**HDH, Histidinol dehydrogenase, chloroplastic, Oryza sativa**

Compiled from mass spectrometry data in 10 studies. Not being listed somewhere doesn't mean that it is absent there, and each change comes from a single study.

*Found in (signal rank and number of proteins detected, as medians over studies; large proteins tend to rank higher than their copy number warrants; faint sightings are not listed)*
* leaf (Oryza sativa with Magnaporthe oryzae)  no. 200 of 2300 (1 study)
* leaf  no. 910 of 6800 (6 studies, 250 to 2800)
* seed  no. 860 of 6000 (1 study)
* cultured cells  no. 650 of 1900 (1 study)
* seedling  no. 1000 of 4200 (1 study)
* shoot  no. 1200 of 4300 (1 study)
* shoot (Oryza sativa with Rhizoctonia solani)  no. 1200 of 4300 (1 study)
* anther  no. 940 of 1700 (1 study)